## NCU00565 – Lipoyl synthase, mitochondrial in Neurospora crassa [Q7SF84]

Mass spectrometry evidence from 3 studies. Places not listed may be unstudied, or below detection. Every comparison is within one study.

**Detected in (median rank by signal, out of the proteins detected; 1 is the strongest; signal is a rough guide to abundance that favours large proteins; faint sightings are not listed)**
cultured cells — no. 1500 of 3200 (2 studies, 1400 to 1600)
mycelium — no. 1900 of 3600 (1 study)
conidia — no. 2200 of 3600 (1 study)